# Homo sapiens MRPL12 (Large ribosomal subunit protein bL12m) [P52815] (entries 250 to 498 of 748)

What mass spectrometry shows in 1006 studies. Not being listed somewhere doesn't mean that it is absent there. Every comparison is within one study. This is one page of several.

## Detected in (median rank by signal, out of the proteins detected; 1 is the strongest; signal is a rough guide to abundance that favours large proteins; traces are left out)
  QH cells — rank 960 of 3500 (1 study)
  U-87 MG cells — rank 880 of 3000 (3 studies, 440 to 1200)
  left ventricle — rank 1300 of 6200 (3 studies, 1200 to 4300)
  WPMY-1 cells — rank 900 of 3100 (1 study)
  Caki-2 cells — rank 740 of 2100 (2 studies, 620 to 870)
  SQ20B cells — rank 930 of 3200 (1 study)
  HFF-1 cells — rank 1200 of 5400 (3 studies, 1100 to 1900)
  C1R cells — rank 770 of 2200 (1 study)
  RPE1 cells — rank 900 of 3000 (3 studies, 680 to 1100)
  ACHN cells — rank 960 of 3400 (1 study)
  cardiac microtissue — rank 940 of 3300 (1 study)
  Hs 578T cells — rank 1300 of 5800 (1 study)
  triple-negative breast cancer cells — rank 790 of 2300 (1 study)
  mesenchymal stem cells — rank 1300 of 6300 (3 studies, 1300 to 3000)
  HFF-1 cells (Homo sapiens with Human betaherpesvirus 5) — rank 1200 of 5100 (1 study)
  SW480 cells — rank 1300 of 6100 (6 studies, 180 to 2000)
  A375 cells — rank 1300 of 6000 (9 studies, middle half 660 to 1600)
  ovarian tumor — rank 1500 of 7700 (2 studies, 760 to 2200)
  gingival epithelial cells — rank 570 of 1100 (1 study)
  AC16 cells (Homo sapiens with Severe acute respiratory syndrome coronavirus 2) — rank 1100 of 4400 (1 study)
  CD34+ bone marrow cells — rank 1100 of 4100 (1 study)
  HFFF-TERT fibroblasts (Homo sapiens with human cytomegalovirus) — rank 1300 of 5800 (1 study)
  LNCaP cells — rank 1400 of 6100 (6 studies, 380 to 1900)
  SUIT-2 cells — rank 830 of 2300 (2 studies, 730 to 930)
  pancreatic stellate cells — rank 910 of 2800 (2 studies, 640 to 1200)
  rectal cancer — rank 1100 of 4000 (1 study)
  2102Ep cells — rank 990 of 3200 (1 study)
  BT-474 cells — rank 1400 of 6100 (3 studies, 280 to 2700)
  AGS cells — rank 1300 of 5300 (3 studies, 1100 to 1500)
  glioblastoma stem cells — rank 950 of 2900 (2 studies, 510 to 1400)
  DKFZ-BT66 cells — rank 1300 of 5700 (1 study)
  KM12 cells — rank 1500 of 6700 (1 study)
  NB1 cells — rank 1600 of 8300 (2 studies, 500 to 2800)
  induced neurons — rank 1400 of 5900 (5 studies, 830 to 3900)
  dermal fibroblasts — rank 1400 of 5800 (5 studies, 680 to 2600)
  dermal microvascular endothelial cells — rank 1400 of 6500 (1 study)
  SW620 cells — rank 1400 of 6500 (5 studies, 650 to 4500)
  T47D cells — rank 1300 of 5200 (6 studies, 240 to 3300)
  CCRF-CEM cells — rank 1100 of 3600 (1 study)
  differentiated SH-SY5Y cells — rank 670 of 1300 (1 study)
  AML cells — rank 1400 of 5800 (4 studies, 850 to 2500)
  COR-L24 cells — rank 1700 of 8500 (1 study)
  THP-1 macrophages — rank 1300 of 4800 (8 studies, middle half 630 to 1600)
  hTERT RPE-1 cells — rank 1600 of 7800 (2 studies, 1100 to 2100)
  iPSC-derived macrophages — rank 1300 of 5300 (3 studies, 1100 to 2100)
  iPSC-derived astrocytes — rank 1500 of 6800 (3 studies, 600 to 3100)
  aortic endothelial cells — rank 1500 of 6100 (2 studies, 1200 to 1700)
  SUP-T1 cells — rank 970 of 2700 (2 studies, 770 to 1200)
  chronic lymphocytic leukemia cells — rank 1200 of 4000 (2 studies, 1100 to 1300)
  RCC4 cells — rank 1500 of 6300 (1 study)
  H460 cells — rank 1300 of 4800 (2 studies, 200 to 2400)
  CD8+ T cells — rank 1000 of 2800 (2 studies, 470 to 1500)
  hepatocyte spheroids — rank 1100 of 3100 (2 studies, 900 to 1200)
  CD8+ CAR-T cells — rank 1500 of 6400 (1 study)
  LX-2 cells — rank 1600 of 7300 (2 studies, 1000 to 2200)
  sensorimotor cortex — rank 1100 of 3200 (1 study)
  keratinocytes — rank 1300 of 4300 (3 studies, 1100 to 1400)
  PEER cells — rank 1100 of 3400 (1 study)
  ABC-1 cells — rank 1100 of 3300 (1 study)
  DKFZ-BT40 cells — rank 1500 of 5600 (1 study)
  paraganglioma — rank 1100 of 3500 (1 study)
  thyroid gland — rank 1200 of 4000 (3 studies, 740 to 2000)
  nasal epithelium ALI culture (Homo sapiens with Severe acute respiratory syndrome coronavirus 2) — rank 1300 of 4300 (1 study)
  breast cell lines — rank 950 of 2300 (1 study)
  Huh7 cells (Homo sapiens with SARS coronavirus) — rank 1600 of 6500 (1 study)
  SiHa cells (Homo sapiens with Human papillomavirus type 16) — rank 1200 of 3900 (1 study)
  KARPAS-45 cells — rank 1200 of 3400 (1 study)
  LS174T cells — rank 1400 of 4700 (2 studies, 810 to 1900)
  head and neck squamous cell carcinoma tumor — rank 1900 of 9200 (1 study)
  Hs 766T cells — rank 980 of 2400 (2 studies, 960 to 1000)
  HPAC cells — rank 940 of 2200 (2 studies, 870 to 1000)
  ALL-SIL cells — rank 1200 of 3300 (1 study)
  HEK293T cells (Homo sapiens with Human immunodeficiency virus 1) — rank 600 of 890 (1 study)
  CD4+CCR6+ T cells — rank 1400 of 5000 (1 study)
  bone marrow leukemic blasts — rank 940 of 2200 (1 study)
  RPTEC/TERT1 cells — rank 1200 of 3300 (2 studies, 970 to 1400)
  T24 cells — rank 1500 of 5700 (3 studies, 370 to 2400)
  kidney cortex — rank 1600 of 6200 (1 study)
  microglia — rank 1700 of 7200 (1 study)
  Caco-2 cells (Homo sapiens with Severe acute respiratory syndrome coronavirus 2) — rank 1500 of 5200 (3 studies, 570 to 1600)
  JSQ-3 cells — rank 1200 of 3300 (1 study)
  high-grade glioma — rank 1400 of 4600 (1 study)
  HepAD38 cells — rank 1400 of 4400 (1 study)
  pancreatic duct-like organoids — rank 1500 of 5200 (2 studies, 1400 to 1500)
  kidney tubules — rank 1400 of 5000 (1 study)
  OCI cells — rank 1100 of 2900 (1 study)
  SW1463 cells — rank 1900 of 8600 (1 study)
  activated CD4+ T cells — rank 1200 of 3400 (1 study)
  melanoma tumor — rank 1100 of 2700 (1 study)
  glioblastoma tumor — rank 1200 of 3100 (1 study)
  HPAF-II cells — rank 1100 of 2700 (3 studies, 510 to 1700)
  MOLT-16 cells — rank 1200 of 3400 (1 study)
  SK-MEL-147 cells — rank 1800 of 8000 (1 study)
  internal thoracic artery endothelial cells — rank 1100 of 3000 (1 study)
  OE33 cells — rank 1300 of 3700 (1 study)
  NALM-6 cells — rank 1900 of 8100 (1 study)
  SCC61 cells — rank 1200 of 3300 (1 study)
  regulatory T cells — rank 1200 of 3100 (1 study)
  THP-1 cells (Homo sapiens with Mycobacterium marinum) — rank 1200 of 3100 (1 study)
  RKO cells — rank 1500 of 5200 (5 studies, 1000 to 3500)
  iPSC-derived podocytes — rank 1200 of 3400 (1 study)
  prefrontal cortex — rank 1900 of 8500 (1 study)
  interventricular septum — rank 1600 of 5400 (1 study)
  lentoid bodies — rank 2000 of 8700 (1 study)
  cerebral organoids — rank 1700 of 6500 (6 studies, 1000 to 2800)
  brain microvascular endothelial cells — rank 1400 of 4500 (4 studies, 920 to 1900)
  patient-derived tumoroids — rank 1700 of 6600 (1 study)
  monocytes — rank 1200 of 3400 (2 studies, 870 to 1600)
  adipocytes — rank 1200 of 3000 (1 study)
  RMG-1 cells — rank 1100 of 2500 (1 study)
  A-498 cells — rank 1600 of 5300 (2 studies, 1000 to 2100)
  right atrium — rank 1500 of 5200 (1 study)
  P12-ICHIKAWA cells — rank 1200 of 3300 (1 study)
  prostate — rank 1500 of 4700 (2 studies, 1300 to 1600)
  TEX cells — rank 1800 of 6800 (1 study)
  kidney — rank 1300 of 3400 (4 studies, 850 to 1600)
  NCI-H1650 cells — rank 1200 of 3300 (1 study)
  skin tumor — rank 1700 of 6500 (1 study)
  skeletal muscle myotubes — rank 1300 of 3400 (2 studies, 990 to 1500)
  cultured breast cell line — rank 1800 of 6900 (1 study)
  DU145 cells — rank 1700 of 6200 (2 studies, 890 to 2500)
  WaGa cells (Homo sapiens with Merkel cell polyomavirus) — rank 1400 of 4200 (1 study)
  SCaBER cells — rank 1600 of 5400 (1 study)
  nasal epithelium ALI culture — rank 1400 of 4300 (1 study)
  right atrial appendage — rank 1400 of 3900 (1 study)
  HSB-2 cells — rank 1300 of 3300 (1 study)
  prostate tumor xenograft — rank 850 of 1500 (1 study)
  skeletal muscle — rank 980 of 2000 (6 studies, 720 to 2100)
  myoblasts — rank 1100 of 2700 (2 studies, 790 to 1500)
  conventional CD4+ T cells — rank 1200 of 3000 (1 study)
  teratoma — rank 1300 of 3400 (1 study)
  adrenal gland — rank 1800 of 6300 (3 studies, 1300 to 2300)
  monocyte-derived macrophages — rank 1500 of 4300 (7 studies, 450 to 2300)
  pancreatic cancer cells — rank 1800 of 6300 (3 studies, 1200 to 1800)
  U937 cells — rank 1600 of 5400 (4 studies, 1000 to 2900)
  OKF6/TERT1 cells — rank 1400 of 4100 (1 study)
  LM3 cells — rank 1600 of 5300 (1 study)
  ileum — rank 1300 of 3500 (1 study)
  cerebellum — rank 1300 of 3300 (3 studies, 1100 to 1600)
  breast tumor — rank 1400 of 4100 (7 studies, 740 to 1900)
  SW48 cells — rank 1300 of 3400 (1 study)
  T2 cells — rank 1600 of 4700 (1 study)
  HFFF-TERT fibroblasts (Homo sapiens with Vaccinia virus) — rank 1900 of 6900 (2 studies, 930 to 2900)
  fibroblasts (Homo sapiens with human cytomegalovirus) — rank 1900 of 6600 (1 study)
  vertebra — rank 1700 of 5700 (1 study)
  prostate cancer organoids — rank 1900 of 7100 (1 study)
  Capan-2 cells — rank 1100 of 2400 (3 studies, 1100 to 2000)
  neural stem cell spheroids — rank 1200 of 2600 (1 study)
  T cells — rank 1300 of 3000 (3 studies, 1000 to 1300)
  KCNR cells — rank 2200 of 8700 (1 study)
  telencephalic organoids — rank 1800 of 5900 (1 study)
  muscle-tendon tissue — rank 1300 of 3000 (1 study)
  Mast97 cells — rank 2200 of 8700 (1 study)
  duodenum — rank 900 of 1500 (1 study)
  Burkitt lymphoma tumor — rank 1600 of 4900 (1 study)
  DAOY cells — rank 1800 of 5900 (2 studies, 1100 to 2500)
  naive pluripotent stem cells — rank 1500 of 4300 (1 study)
  CD3+ T cells — rank 1300 of 3100 (1 study)
  induced regulatory T cells — rank 1400 of 3500 (1 study)
  pancreatic tumor epithelium — rank 1300 of 3200 (1 study)
  BT12 cells — rank 1100 of 2400 (1 study)
  MAST109 cells — rank 2200 of 8700 (1 study)
  heart — rank 1300 of 3100 (4 studies, 320 to 1600)
  trophoblast stem cells — rank 1700 of 5200 (2 studies, 1200 to 2200)
  Ewing sarcoma xenograft tumors (Homo sapiens with Mus musculus) — rank 1800 of 5600 (1 study)
  occipital cortex — rank 1500 of 3800 (1 study)
  BT40 cells — rank 1600 of 4600 (1 study)
  RERF-LC-KJ cells — rank 1400 of 3300 (1 study)
  HMy2.C1R cells — rank 2100 of 7700 (1 study)
  PeTa cells — rank 1500 of 3700 (1 study)
  colon mucosa — rank 1700 of 4900 (1 study)
  786-O cells — rank 1000 of 1900 (2 studies, 1000 to 1100)
  UM-UC-3 cells — rank 1500 of 4100 (2 studies, 1100 to 2000)
  HFFF-TERT fibroblasts — rank 2000 of 6900 (2 studies, 980 to 3000)
  MDA-MB-468 cells — rank 1900 of 6200 (4 studies, 1300 to 2600)
  kidney tubular epithelial cells — rank 2300 of 9200 (1 study)
  patient-derived glioblastoma cells — rank 1600 of 4100 (1 study)
  CFPAC-1 cells — rank 1100 of 2200 (2 studies, 1000 to 1300)
  BT-20 cells — rank 2200 of 8100 (1 study)
  breast — rank 1900 of 5900 (1 study)
  pancreatic islets — rank 1800 of 5200 (2 studies, 1200 to 2400)
  NCI-H660 cells — rank 2400 of 9500 (1 study)
  MO3.13 cells — rank 1100 of 2000 (2 studies, 480 to 1800)
  myoblasts (Homo sapiens with Zika virus) — rank 1400 of 3300 (1 study)
  EA.hy926 cells — rank 2200 of 7900 (2 studies, 810 to 3600)
  skin fibroblasts — rank 1700 of 4500 (6 studies, 930 to 4600)
  middle temporal gyrus — rank 1400 of 3200 (1 study)
  urinary bladder — rank 1700 of 4600 (1 study)
  skin-derived mast cells — rank 1600 of 4100 (1 study)
  urothelial tumor cells — rank 1500 of 3700 (1 study)
  HPB-ALL cells — rank 1400 of 3200 (1 study)
  fibroblasts — rank 1900 of 5700 (6 studies, 930 to 3000)
  foreskin fibroblasts — rank 1300 of 2800 (2 studies, 1200 to 1500)
  liver spheroids — rank 940 of 1300 (1 study)
  D283 Med cells — rank 2500 of 9600 (1 study)
  dental pulp stem cells — rank 1700 of 4400 (1 study)
  heart left ventricle — rank 1400 of 2800 (4 studies, 1100 to 2100)
  LOUCY cells — rank 1600 of 3600 (1 study)
  HBLAK cells — rank 1300 of 2400 (1 study)
  temporal cortex — rank 1900 of 5300 (1 study)
  MRC-5 cells — rank 1600 of 3500 (1 study)
  placental villi (Homo sapiens with Zika virus) — rank 1500 of 3200 (1 study)
  exocrine pancreas — rank 2000 of 5800 (2 studies, 970 to 3000)
  luminal progenitor cells — rank 2000 of 5800 (1 study)
  BT-549 cells — rank 1900 of 5200 (2 studies, 1600 to 2200)
  endometrium — rank 1700 of 4000 (1 study)
  iPS cells — rank 1700 of 3800 (4 studies, 820 to 2300)
  neuroepithelial stem cells — rank 1500 of 3200 (1 study)
  iPSC-derived neuronal cells — rank 2400 of 7600 (1 study)
  epidermal keratinocytes — rank 1400 of 2600 (2 studies, 820 to 1900)
  choroid plexus organoids — rank 2100 of 6300 (1 study)
  epidermis — rank 1300 of 2200 (2 studies, 990 to 1600)
  NCI-H1975 cells — rank 2400 of 7900 (1 study)
  frontal lobe — rank 1500 of 3000 (1 study)
  lymphoblastoid cells — rank 1700 of 3600 (2 studies, 1400 to 1900)
  skull — rank 2000 of 5100 (1 study)
  HPNE cells — rank 2000 of 4900 (1 study)
  BLM cells — rank 2500 of 7700 (1 study)
  skeletal muscle fibers — rank 1300 of 2200 (5 studies, 710 to 1600)
  bone marrow mesenchymal stem cells — rank 1500 of 2900 (2 studies, 1200 to 1800)
  astrocytes — rank 1600 of 3200 (2 studies)
  placental villi — rank 1600 of 3200 (1 study)
  GP2d cells — rank 2200 of 6200 (1 study)
  monocyte-derived mature dendritic cells (Homo sapiens with Human alphaherpesvirus 2) — rank 1800 of 3800 (1 study)
  cortical organoids — rank 2000 of 4900 (2 studies, 1600 to 2300)
  mammary xenograft tumor (Homo sapiens with Mus musculus) — rank 2600 of 8100 (1 study)
  tumor — rank 2200 of 6200 (1 study)
  kidney tubulointerstitium — rank 2400 of 6800 (1 study)
  BJ fibroblasts — rank 1400 of 2500 (1 study)
  iPSC-derived microglia — rank 2300 of 6500 (1 study)
  right ventricle myocardium — rank 1500 of 2600 (1 study)
  pancreatic neuroendocrine neoplasm — rank 2400 of 7000 (1 study)
  parietal cortex — rank 1800 of 3700 (1 study)
  THP-1 macrophages (Homo sapiens with Vaccinia virus) — rank 2500 of 7200 (1 study)
  coronary artery smooth muscle cells — rank 1900 of 4000 (1 study)
  pericytes (Homo sapiens with Human immunodeficiency virus 1 with Severe acute respiratory syndrome coronavirus 2) — rank 2400 of 6500 (1 study)
  KBM-7 cells — rank 2600 of 7500 (1 study)
  liver metastasis — rank 2500 of 7000 (1 study)
  MUTZ-3 cells — rank 1900 of 4200 (1 study)
  left atrial appendage — rank 1400 of 2200 (1 study)
  ACH-3P cells — rank 1500 of 2600 (1 study)
  endothelial cells — rank 2000 of 4300 (1 study)
  substantia nigra — rank 2200 of 5000 (2 studies, 2000 to 2300)
  urothelial tumoroids — rank 1900 of 3800 (1 study)
  liver — rank 2100 of 4900 (11 studies, middle half 1500 to 2400)
  lung — rank 2200 of 5300 (6 studies, 1100 to 5900)
  WI-38 cells — rank 1500 of 2500 (1 study)
  SGBS preadipocytes — rank 1600 of 2600 (1 study)
  temporal lobe — rank 1900 of 3800 (1 study)